== Arabidopsis thaliana RPL35AD (Large ribosomal subunit protein eL33x) ==

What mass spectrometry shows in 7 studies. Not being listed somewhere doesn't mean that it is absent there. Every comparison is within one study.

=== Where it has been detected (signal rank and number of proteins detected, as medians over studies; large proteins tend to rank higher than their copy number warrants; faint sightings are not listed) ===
  embryo	#110 of 1900 (1 study)
  mature pollen	#400 of 3700 (1 study)
  whole plant	#1700 of 7600 (2 studies, 1100 to 2300)
  root	#2100 of 4700 (2 studies, 1800 to 2300)

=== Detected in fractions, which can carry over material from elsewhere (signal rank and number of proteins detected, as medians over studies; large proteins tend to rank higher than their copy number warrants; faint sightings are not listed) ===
  inflorescence, nuclei-enriched extract	#120 of 3200 (1 study)